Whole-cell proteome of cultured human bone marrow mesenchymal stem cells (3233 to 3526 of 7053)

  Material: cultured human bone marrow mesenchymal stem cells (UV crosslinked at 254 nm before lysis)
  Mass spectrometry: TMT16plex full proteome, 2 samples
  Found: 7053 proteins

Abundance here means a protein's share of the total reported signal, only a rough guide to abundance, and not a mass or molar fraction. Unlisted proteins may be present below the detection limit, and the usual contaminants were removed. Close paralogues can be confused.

  VPS41 – Vacuolar protein sorting-associated protein 41 homolog [P49754] | 68 ppm
  ATG16L1 – Autophagy-related protein 16-1 [E7EVC7] | 68 ppm
  COL7A1 – Collagen alpha-1(VII) chain [Q02388] | 68 ppm
  LSM12 – Protein LSM12 [Q3MHD2] | 68 ppm
  PARP14 – Protein mono-ADP-ribosyltransferase PARP14 [Q460N5] | 68 ppm
  ARFIP2 – Arfaptin-2 [A0A087X1E4] | 68 ppm
  TBC1D13 – TBC1 domain family member 13 [Q9NVG8] | 68 ppm
  MCU – Calcium uniporter protein, mitochondrial [Q8NE86] | 68 ppm
  MFF – Mitochondrial fission factor [Q9GZY8] | 68 ppm
  RABL3 – Rab-like protein 3 [Q5HYI8] | 68 ppm
  CNPY3 – Protein canopy homolog 3 [Q9BT09] | 68 ppm
  CTSZ – Cathepsin Z [Q9UBR2] | 68 ppm
  MRPL4 – 39S ribosomal protein L4, mitochondrial [K7ES61] | 68 ppm
  SPAST – Spastin [Q9UBP0] | 68 ppm
  TOR3A – Torsin-3A [Q9H497] | 68 ppm
  SPTY2D1 – Protein SPT2 homolog [Q68D10] | 68 ppm
  INTS9 – Integrator complex subunit 9 [Q9NV88] | 67 ppm
  C12orf45 – NOP protein chaperone 1 [A0A087WT30] | 67 ppm
  MED23 – Mediator of RNA polymerase II transcription subunit 23 [Q5JWT2] | 67 ppm
  UBE2V2 – Ubiquitin-conjugating enzyme E2 variant 2 [Q15819] | 67 ppm
  SMARCB1 – SWI/SNF-related matrix-associated actin-dependent regulator of chromatin subfamily B member 1 [Q12824] | 67 ppm
  MRPL14 – Large ribosomal subunit protein uL14m [Q6P1L8] | 67 ppm
  DHODH – Dihydroorotate dehydrogenase (quinone), mitochondrial [Q02127] | 67 ppm
  SDSL – Serine dehydratase-like [Q96GA7] | 67 ppm
  ARHGAP10 – Rho GTPase-activating protein 10 [A1A4S6] | 67 ppm
  CTBP2 – C-terminal-binding protein 2 [P56545] | 67 ppm
  E9PSI1 – Transmembrane 9 superfamily member | 67 ppm
  PTCD2 – Pentatricopeptide repeat-containing protein 2, mitochondrial [Q8WV60] | 67 ppm
  PGM5 – Phosphoglucomutase-like protein 5 [Q15124] | 67 ppm
  RBM7 – RNA binding motif protein 7, isoform CRA_c [J3KPD3] | 67 ppm
  MRPL57 – Large ribosomal subunit protein mL63 [Q9BQC6] | 67 ppm
  PPP6R1 – Serine/threonine-protein phosphatase 6 regulatory subunit 1 [Q9UPN7] | 67 ppm
  HDAC1 – Histone deacetylase 1 [Q13547] | 67 ppm
  GGA1 – ADP-ribosylation factor-binding protein GGA1 [Q9UJY5] | 67 ppm
  FAHD2A – Oxaloacetate tautomerase FAHD2A, mitochondrial [Q96GK7] | 67 ppm
  SIRT2 – NAD-dependent protein deacetylase sirtuin-2 [A0A087WYM3] | 67 ppm
  GALK2 – N-acetylgalactosamine kinase [B7ZAX5] | 67 ppm
  SMAP1 – Stromal membrane-associated protein 1 [Q8IYB5] | 67 ppm
  IGFBP7 – Insulin-like growth factor-binding protein 7 [Q16270] | 67 ppm
  NDUFB5 – NADH dehydrogenase [ubiquinone] 1 beta subcomplex subunit 5, mitochondrial [E7EWP0] | 67 ppm
  EMC4 – ER membrane protein complex subunit 4 [Q5J8M3] | 67 ppm
  POLR3C – DNA-directed RNA polymerase III subunit RPC3 [Q9BUI4] | 67 ppm
  KNOP1 – Lysine-rich nucleolar protein 1 [Q1ED39] | 67 ppm
  PYROXD1 – Pyridine nucleotide-disulfide oxidoreductase domain-containing protein 1 [Q8WU10] | 66 ppm
  ZDHHC5 – Palmitoyltransferase ZDHHC5 [Q9C0B5] | 66 ppm
  A0A087WV05 – c-Myc-binding protein | 66 ppm
  REEP3 – Receptor expression-enhancing protein 3 [Q6NUK4] | 66 ppm
  ARMH3 – Armadillo-like helical domain-containing protein 3 [Q5T2E6] | 66 ppm
  GNG12 – Guanine nucleotide-binding protein G(I)/G(S)/G(O) subunit gamma-12 [Q9UBI6] | 66 ppm
  E9PCH4 – Rap guanine nucleotide exchange factor 6 | 66 ppm
  MARCKS – Myristoylated alanine-rich C-kinase substrate [A0A087WZH7] | 66 ppm
  DHRS4 – Dehydrogenase/reductase SDR family member 4 [Q9BTZ2] | 66 ppm
  SCCPDH – Saccharopine dehydrogenase-like oxidoreductase [Q8NBX0] | 66 ppm
  KATNB1 – Katanin p80 WD40 repeat-containing subunit B1 [Q9BVA0] | 66 ppm
  RELA – RELA protein [Q2TAM5] | 66 ppm
  EHMT2 – Histone-lysine N-methyltransferase EHMT2 [A0A0G2JIR1] | 66 ppm
  AK5 – Adenylate kinase isoenzyme 5 [Q9Y6K8] | 66 ppm
  UROD – Uroporphyrinogen decarboxylase [P06132] | 66 ppm
  EED – Polycomb protein EED [O75530] | 66 ppm
  CTPS2 – CTP synthase 2 [Q9NRF8] | 66 ppm
  NAA35 – N-alpha-acetyltransferase 35, NatC auxiliary subunit [Q5VZE5] | 66 ppm
  SKP1 – S-phase kinase-associated protein 1 [E5RJR5] | 66 ppm
  COA3 – Cytochrome c oxidase assembly factor 3 homolog, mitochondrial [Q9Y2R0] | 66 ppm
  DPF2 – Zinc finger protein ubi-d4 [J3KMZ8] | 66 ppm
  MCCC1 – Methylcrotonoyl-CoA carboxylase subunit alpha, mitochondrial [Q96RQ3] | 65 ppm
  PPHLN1 – Periphilin-1 [F8W0Q9] | 65 ppm
  MID1 – E3 ubiquitin-protein ligase Midline-1 [O15344] | 65 ppm
  FUCA2 – Plasma alpha-L-fucosidase [Q9BTY2] | 65 ppm
  GTF3C2 – General transcription factor 3C polypeptide 2 [Q8WUA4] | 65 ppm
  DDX28 – Probable ATP-dependent RNA helicase DDX28 [Q9NUL7] | 65 ppm
  NUDT9 – ADP-ribose pyrophosphatase, mitochondrial [Q9BW91] | 65 ppm
  MMP1 – Interstitial collagenase [P03956] | 65 ppm
  GABARAPL2 – Gamma-aminobutyric acid receptor-associated protein-like 2 [P60520] | 65 ppm
  TMEM119 – Transmembrane protein 119 [Q4V9L6] | 65 ppm
  DAG1 – Dystroglycan 1 [Q14118] | 65 ppm
  KIFC1 – Kinesin-like protein KIFC1 [Q9BW19] | 65 ppm
  ZFYVE1 – Zinc finger FYVE domain-containing protein 1 [G3V5N8] | 65 ppm
  MFAP1 – Microfibrillar-associated protein 1 [P55081] | 65 ppm
  UFM1 – Ubiquitin-fold modifier 1 [P61960] | 65 ppm
  MT-CO2 – Cytochrome c oxidase subunit 2 [P00403] | 65 ppm
  DCAF1 – DDB1- and CUL4-associated factor 1 [Q9Y4B6] | 65 ppm
  INTS11 – Integrator complex subunit 11 [Q5TA45] | 65 ppm
  RAB21 – Ras-related protein Rab-21 [Q9UL25] | 65 ppm
  HS2ST1 – Heparan sulfate 2-O-sulfotransferase 1 [Q7LGA3] | 65 ppm
  RER1 – Protein RER1 [O15258] | 65 ppm
  MYH14 – Myosin-14 [Q7Z406] | 65 ppm
  JUP – Junction plakoglobin [P14923] | 65 ppm
  DNPH1 – 2'-deoxynucleoside 5'-phosphate N-hydrolase 1 [H0Y8X4] | 65 ppm
  ACP2 – Lysosomal acid phosphatase [E9PHY0] | 65 ppm
  TOE1 – Target of EGR1 protein 1 [Q96GM8] | 65 ppm
  BRF1 – BRF1 homolog, subunit of RNA polymerase III transcription initiation factor IIIB (S. cerevisiae), isoform CRA_d [F8VS36] | 65 ppm
  WDR26 – WD repeat-containing protein 26 [Q9H7D7] | 65 ppm
  KGD4 – Alpha-ketoglutarate dehydrogenase component 4 [P82909] | 65 ppm
  NT5C – 5'(3')-deoxyribonucleotidase, cytosolic type [Q8TCD5] | 64 ppm
  PLK1 – Serine/threonine-protein kinase PLK1 [P53350] | 64 ppm
  TAX1BP1 – Tax1-binding protein 1 [B8ZZD4] | 64 ppm
  RPL36A – 60S ribosomal protein L36a [J3KQN4] | 64 ppm
  FAH – Fumarylacetoacetase [P16930] | 64 ppm
  REXO4 – RNA exonuclease 4 [Q9GZR2] | 64 ppm
  GTF3C3 – General transcription factor 3C polypeptide 3 [Q9Y5Q9] | 64 ppm
  KHDRBS3 – KH domain-containing, RNA-binding, signal transduction-associated protein 3 [O75525] | 64 ppm
  TRIM3 – Tripartite motif-containing protein 3 [O75382] | 64 ppm
  NEU1 – Sialidase-1 [E9PIF4] | 64 ppm
  MICALL1 – MICAL-like protein 1 [Q8N3F8] | 64 ppm
  AGAP3 – Arf-GAP with GTPase, ANK repeat and PH domain-containing protein 3 [Q96P47] | 64 ppm
  NMT2 – Glycylpeptide N-tetradecanoyltransferase 2 [O60551] | 64 ppm
  PARL – Presenilin-associated rhomboid-like protein, mitochondrial [Q9H300] | 64 ppm
  LRRC8A – Volume-regulated anion channel subunit LRRC8A [Q8IWT6] | 64 ppm
  PQBP1 – Polyglutamine-binding protein 1 [H7C053] | 64 ppm
  VTI1B – Vesicle transport through interaction with t-SNAREs homolog 1B [Q9UEU0] | 64 ppm
  PDP1 – [Pyruvate dehydrogenase [acetyl-transferring]]-phosphatase 1, mitochondrial [Q9P0J1] | 64 ppm
  A8MT02 – Small nuclear ribonucleoprotein-associated proteins B and B' | 64 ppm
  PPP4C – Serine/threonine-protein phosphatase 4 catalytic subunit [P60510] | 64 ppm
  MED17 – Mediator of RNA polymerase II transcription subunit 17 [E9PKQ4] | 64 ppm
  WTAP – Pre-mRNA-splicing regulator WTAP [Q15007] | 64 ppm
  BRAT1 – Integrator complex assembly factor BRAT1 [Q6PJG6] | 64 ppm
  PGP – Glycerol-3-phosphate phosphatase [A6NDG6] | 64 ppm
  GLCE – D-glucuronyl C5-epimerase [H0YNP1] | 64 ppm
  PHAX – Phosphorylated adapter RNA export protein [Q9H814] | 64 ppm
  EI24 – Etoposide-induced protein 2.4 homolog [O14681] | 64 ppm
  DECR2 – Peroxisomal 2,4-dienoyl-CoA reductase [(3E)-enoyl-CoA-producing] [Q9NUI1] | 64 ppm
  WBP2 – WW domain-binding protein 2 [A6NG10] | 64 ppm
  PPP2R5A – Serine/threonine-protein phosphatase 2A 56 kDa regulatory subunit alpha isoform [Q15172] | 63 ppm
  SPC25 – Kinetochore protein Spc25 [Q9HBM1] | 63 ppm
  UNC119B – Protein unc-119 homolog B [A6NIH7] | 63 ppm
  ALDOC – Fructose-bisphosphate aldolase C [P09972] | 63 ppm
  NFIC – Nuclear factor 1 C-type [P08651] | 63 ppm
  TSC1 – Hamartin [Q92574] | 63 ppm
  OSGEP – tRNA N6-adenosine threonylcarbamoyltransferase [Q9NPF4] | 63 ppm
  PAIP1 – Polyadenylate-binding protein-interacting protein 1 [Q9H074] | 63 ppm
  KIF7 – Kinesin-like protein KIF7 [Q2M1P5] | 63 ppm
  ERI3 – ERI1 exoribonuclease 3 [H0Y4B0] | 63 ppm
  NHERF2 – Na(+)/H(+) exchange regulatory cofactor NHE-RF2 [Q15599] | 63 ppm
  MICAL3 – [F-actin]-monooxygenase MICAL3 [Q7RTP6] | 63 ppm
  DYRK1A – Dual specificity tyrosine-phosphorylation-regulated kinase 1A [Q13627] | 63 ppm
  NDUFAF1 – Complex I intermediate-associated protein 30, mitochondrial [Q9Y375] | 63 ppm
  PSMB8 – Proteasome subunit beta type-8 [P28062] | 63 ppm
  RASSF8 – Ras association domain-containing protein 8 [Q8NHQ8] | 63 ppm
  CBL – E3 ubiquitin-protein ligase CBL [P22681] | 63 ppm
  ALG1 – Chitobiosyldiphosphodolichol beta-mannosyltransferase [Q9BT22] | 63 ppm
  QTRT1 – Queuine tRNA-ribosyltransferase catalytic subunit 1 [Q9BXR0] | 63 ppm
  SH3BP1 – SH3 domain-binding protein 1 [Q9Y3L3] | 63 ppm
  MGLL – Monoglyceride lipase [A0A0C4DFN3] | 63 ppm
  LANCL2 – LanC-like protein 2 [Q9NS86] | 63 ppm
  MEPCE – 7SK snRNA methylphosphate capping enzyme [Q7L2J0] | 63 ppm
  NGDN – Neuroguidin [G3V4G1] | 63 ppm
  SLX9 – Ribosome biogenesis protein SLX9 homolog [Q9NSI2] | 62 ppm
  SLU7 – Pre-mRNA-splicing factor SLU7 [O95391] | 62 ppm
  UQCC2 – Ubiquinol-cytochrome c reductase complex assembly factor 2 [Q9BRT2] | 62 ppm
  EMC8 – ER membrane protein complex subunit 8 [O43402] | 62 ppm
  PPL – Periplakin [K7EKI8] | 62 ppm
  MTERF3 – Transcription termination factor 3, mitochondrial [Q96E29] | 62 ppm
  MRPL16 – Large ribosomal subunit protein uL16m [Q9NX20] | 62 ppm
  PPP1CC – Serine/threonine-protein phosphatase PP1-gamma catalytic subunit [P36873] | 62 ppm
  SEPHS1 – Selenide, water dikinase 1 [P49903] | 62 ppm
  NT5DC3 – 5'-nucleotidase domain-containing protein 3 [Q86UY8] | 62 ppm
  CISD2 – CDGSH iron-sulfur domain-containing protein 2 [Q8N5K1] | 62 ppm
  UHRF1 – E3 ubiquitin-protein ligase UHRF1 [A0A087WTW0] | 62 ppm
  RABGGTB – Geranylgeranyl transferase type-2 subunit beta [P53611] | 62 ppm
  SPCS3 – Signal peptidase complex subunit 3 [P61009] | 62 ppm
  RIPK2 – Receptor-interacting serine/threonine-protein kinase 2 [O43353] | 62 ppm
  SHROOM2 – Protein Shroom2 [C9IZC6] | 62 ppm
  SNAP29 – Synaptosomal-associated protein 29 [O95721] | 62 ppm
  NTPCR – Cancer-related nucleoside-triphosphatase [Q5TDF0] | 62 ppm
  BUD23 – 18S rRNA (guanine-N(7))-methyltransferase [O43709] | 62 ppm
  TRIM22 – E3 ubiquitin-protein ligase TRIM22 [Q8IYM9] | 62 ppm
  TMEM126A – Transmembrane protein 126A [Q9H061] | 62 ppm
  PRPF18 – Pre-mRNA-splicing factor 18 [Q99633] | 62 ppm
  LLGL1 – Lethal(2) giant larvae protein homolog 1 [A0A087WW77] | 62 ppm
  A0A087WZ62 – Mannosyltransferase | 62 ppm
  MBLAC2 – Acyl-coenzyme A thioesterase MBLAC2 [Q68D91] | 62 ppm
  PTPA – Serine/threonine-protein phosphatase 2A activator [Q15257] | 62 ppm
  SDE2 – Splicing regulator SDE2 [Q6IQ49] | 62 ppm
  MRM3 – rRNA methyltransferase 3, mitochondrial [Q9HC36] | 62 ppm
  FBXW11 – F-box/WD repeat-containing protein 11 [Q9UKB1] | 62 ppm
  NUDT16 – U8 snoRNA-decapping enzyme [Q96DE0] | 62 ppm
  DCP1A – mRNA-decapping enzyme 1A [Q9NPI6] | 62 ppm
  FRMD6 – FERM domain-containing protein 6 [Q96NE9] | 62 ppm
  ITPRIP – Inositol 1,4,5-trisphosphate receptor-interacting protein [Q8IWB1] | 62 ppm
  CASP4 – Caspase [A0A087WZP8] | 61 ppm
  DBR1 – Lariat debranching enzyme [Q9UK59] | 61 ppm
  RAB31 – Ras-related protein Rab-31 [Q13636] | 61 ppm
  PRMT3 – Protein arginine N-methyltransferase 3 [O60678] | 61 ppm
  NMNAT1 – Nicotinamide/nicotinic acid mononucleotide adenylyltransferase 1 [Q9HAN9] | 61 ppm
  QSOX1 – Sulfhydryl oxidase 1 [O00391] | 61 ppm
  DPP4 – Dipeptidyl peptidase 4 [P27487] | 61 ppm
  CST3 – Cystatin-C [P01034] | 61 ppm
  PMS1 – PMS1 protein homolog 1 [P54277] | 61 ppm
  PRCP – Lysosomal Pro-X carboxypeptidase [P42785] | 61 ppm
  IFT27 – Intraflagellar transport protein 27 homolog [Q9BW83] | 61 ppm
  PRPSAP1 – Phosphoribosyl pyrophosphate synthase-associated protein 1 [Q14558] | 61 ppm
  NXN – Nucleoredoxin [Q6DKJ4] | 61 ppm
  MRPL58 – Large ribosomal subunit protein mL62 [Q14197] | 61 ppm
  CDC42EP1 – Cdc42 effector protein 1 [Q00587] | 61 ppm
  QTRT2 – Queuine tRNA-ribosyltransferase accessory subunit 2 [Q9H974] | 61 ppm
  CASK – Peripheral plasma membrane protein CASK [O14936] | 61 ppm
  MVB12A – Multivesicular body subunit 12A [E9PLL0] | 61 ppm
  CDIPT – CDP-diacylglycerol--inositol 3-phosphatidyltransferase [H3BUR9] | 61 ppm
  LTBP2 – Latent-transforming growth factor beta-binding protein 2 [G3V3X5] | 61 ppm
  POLR2C – DNA-directed RNA polymerase II subunit RPB3 [P19387] | 61 ppm
  KIAA0319L – Dyslexia-associated protein KIAA0319-like protein [E7EN73] | 61 ppm
  LCLAT1 – Lysocardiolipin acyltransferase 1 [Q6UWP7] | 61 ppm
  APBB2 – Amyloid beta precursor protein binding family B member 2 [Q92870] | 61 ppm
  AKR1C3 – Aldo-keto reductase family 1 member C3 [A0A0A0MSS8] | 60 ppm
  DOK1 – Docking protein 1 [Q99704] | 60 ppm
  TERF2IP – Telomeric repeat-binding factor 2-interacting protein 1 [Q9NYB0] | 60 ppm
  POLR3D – DNA-directed RNA polymerase III subunit RPC4 [P05423] | 60 ppm
  MRPL23 – 39S ribosomal protein L23, mitochondrial [A6NJD9] | 60 ppm
  ARMC1 – Armadillo repeat-containing protein 1 [Q9NVT9] | 60 ppm
  SORT1 – Sortilin [Q99523] | 60 ppm
  WASL – Actin nucleation-promoting factor WASL [O00401] | 60 ppm
  NCK2 – Cytoplasmic protein NCK2 [O43639] | 60 ppm
  OAS3 – 2'-5'-oligoadenylate synthase 3 [Q9Y6K5] | 60 ppm
  NAA16 – N-alpha-acetyltransferase 16, NatA auxiliary subunit [Q6N069] | 60 ppm
  SLC27A4 – Long-chain fatty acid transport protein 4 [Q6P1M0] | 60 ppm
  DENR – Density-regulated protein [O43583] | 60 ppm
  LRRC57 – Leucine-rich repeat-containing protein 57 [H3BSW0] | 60 ppm
  PLXND1 – Plexin-D1 [Q9Y4D7] | 60 ppm
  ERH – Enhancer of rudimentary homolog [P84090] | 60 ppm
  MYO10 – Unconventional myosin-X [A0A0A0MQX1] | 60 ppm
  DUSP3 – Dual specificity protein phosphatase 3 [P51452] | 60 ppm
  ARHGEF40 – Rho guanine nucleotide exchange factor 40 [Q8TER5] | 60 ppm
  SF3B4 – Splicing factor 3B subunit 4 [Q15427] | 60 ppm
  DDRGK1 – DDRGK domain-containing protein 1 [Q96HY6] | 60 ppm
  RRP36 – Ribosomal RNA processing protein 36 homolog [Q96EU6] | 60 ppm
  COLEC12 – Collectin-12 [Q5KU26] | 59 ppm
  NOL9 – Polynucleotide 5'-hydroxyl-kinase NOL9 [Q5SY16] | 59 ppm
  RAB24 – Ras-related protein Rab-24 [F8W8H5] | 59 ppm
  CTH – Cystathionine gamma-lyase [P32929] | 59 ppm
  HOMER3 – Homer protein homolog 3 [Q9NSC5] | 59 ppm
  RHOA – Transforming protein RhoA [P61586] | 59 ppm
  ZEB1 – Zinc finger E-box-binding homeobox 1 [P37275] | 59 ppm
  SNIP1 – Smad nuclear-interacting protein 1 [Q8TAD8] | 59 ppm
  MYL9 – Myosin regulatory light polypeptide 9 [P24844] | 59 ppm
  GTF3C5 – General transcription factor 3C polypeptide 5 [Q9Y5Q8] | 59 ppm
  NDUFA3 – NADH dehydrogenase [ubiquinone] 1 alpha subcomplex subunit 3 [O95167] | 59 ppm
  NFRKB – Nuclear factor related to kappa-B-binding protein [Q6P4R8] | 59 ppm
  ABRAXAS2 – BRISC complex subunit Abraxas 2 [Q15018] | 59 ppm
  ARL2 – ADP-ribosylation factor-like protein 2 [P36404] | 59 ppm
  PYCRL – Pyrroline-5-carboxylate reductase [A0A0A0MQS1] | 59 ppm
  GTPBP10 – GTP-binding protein 10 [A4D1E9] | 59 ppm
  PCCA – Propionyl-CoA carboxylase alpha chain, mitochondrial [P05165] | 59 ppm
  SEPT10 – Septin 10, isoform CRA_c [B5ME97] | 59 ppm
  BET1 – BET1 homolog [H7C1N3] | 59 ppm
  GLIPR2 – Golgi-associated plant pathogenesis-related protein 1 [Q9H4G4] | 59 ppm
  PITHD1 – PITH domain-containing protein 1 [Q9GZP4] | 59 ppm
  COMMD10 – COMM domain containing 10, isoform CRA_b [D6RJ90] | 59 ppm
  SLC7A5 – Large neutral amino acids transporter small subunit 1 [Q01650] | 59 ppm
  STRN4 – Striatin-4 [F5GYK2] | 59 ppm
  MEMO1 – Protein MEMO1 [Q9Y316] | 59 ppm
  ATM – Serine-protein kinase ATM [Q13315] | 59 ppm
  USE1 – Vesicle transport protein USE1 [G8JLK1] | 59 ppm
  SIK3 – Serine/threonine-protein kinase SIK3 [Q9Y2K2] | 59 ppm
  MBD3 – Methyl-CpG-binding domain protein 3 [O95983] | 59 ppm
  SORBS2 – Sorbin and SH3 domain-containing protein 2 [H7BXR3] | 59 ppm
  COMMD3-BMI1 – Protein COMMD3-BMI1 [R4GMX3] | 59 ppm
  TSC2 – Tuberin [H3BMQ0] | 59 ppm
  STK3 – Serine/threonine-protein kinase 3 [Q13188] | 59 ppm
  RPIA – Ribose-5-phosphate isomerase [P49247] | 59 ppm
  HDAC7 – Histone deacetylase [J3KPH8] | 59 ppm
  NSUN5 – 28S rRNA (cytosine-C(5))-methyltransferase [Q96P11] | 59 ppm
  CDC42EP4 – Cdc42 effector protein 4 [Q9H3Q1] | 58 ppm
  THAP12 – 52 kDa repressor of the inhibitor of the protein kinase [O43422] | 58 ppm
  ELMSAN1 – ELM2 and SANT domain-containing protein 1 [A0A0A0MSU2] | 58 ppm
  ITGA6 – Integrin alpha-6 [P23229] | 58 ppm
  POLA2 – DNA polymerase alpha subunit B [Q14181] | 58 ppm
  AKAP1 – A-kinase anchor protein 1, mitochondrial [Q92667] | 58 ppm
  FRG1 – Protein FRG1 [Q14331] | 58 ppm
  DTX3L – E3 ubiquitin-protein ligase DTX3L [Q8TDB6] | 58 ppm
  AASDHPPT – L-aminoadipate-semialdehyde dehydrogenase-phosphopantetheinyl transferase [Q9NRN7] | 58 ppm
  SCRN2 – Secernin-2 [J3QL71] | 58 ppm
  RAP1B – Ras-related protein Rap-1b [P61224] | 58 ppm
  FHIP2A – FHF complex subunit HOOK interacting protein 2A [Q5W0V3] | 58 ppm
  RANBP6 – Ran-binding protein 6 [O60518] | 58 ppm
  LDHAL6A – L-lactate dehydrogenase [A0A087WUM2] | 58 ppm
  DEGS1 – Sphingolipid delta(4)-desaturase DES1 [O15121] | 58 ppm
  MAPK8 – Mitogen-activated protein kinase 8 [P45983] | 58 ppm
  EPB41 – Protein 4.1 [P11171] | 58 ppm
  MFSD10 – Major facilitator superfamily domain-containing protein 10 [Q14728] | 58 ppm
  FERMT1 – Fermitin family homolog 1 [Q9BQL6] | 58 ppm
  LACTB2 – Endoribonuclease LACTB2 [Q53H82] | 58 ppm
  MOXD1 – DBH-like monooxygenase protein 1 [Q6UVY6] | 58 ppm
  C2CD5 – C2 domain-containing protein 5 [Q86YS7] | 58 ppm
  TJAP1 – Tight junction-associated protein 1 [Q5JTD0] | 58 ppm
  PLAT – Tissue-type plasminogen activator [B4DN26] | 58 ppm
  DPH5 – Diphthine methyl ester synthase [A0A087WXP7] | 58 ppm
  PLEKHM2 – Pleckstrin homology domain-containing family M member 2 [Q8IWE5] | 58 ppm
  ATG2B – Autophagy-related protein 2 homolog B [Q96BY7] | 58 ppm
  SLC25A46 – Mitochondrial outer membrane protein SLC25A46 [Q96AG3] | 58 ppm
  TMEM165 – Putative divalent cation/proton antiporter TMEM165 [Q9HC07] | 58 ppm
  ACBD5 – Acyl-CoA-binding domain-containing protein 5 [B7Z2R7] | 58 ppm
  IFT74 – Intraflagellar transport protein 74 homolog [Q96LB3] | 58 ppm
  UBL4A – Ubiquitin-like protein 4A [P11441] | 58 ppm
  CEP128 – Centrosomal protein of 128 kDa [H0YJE3] | 58 ppm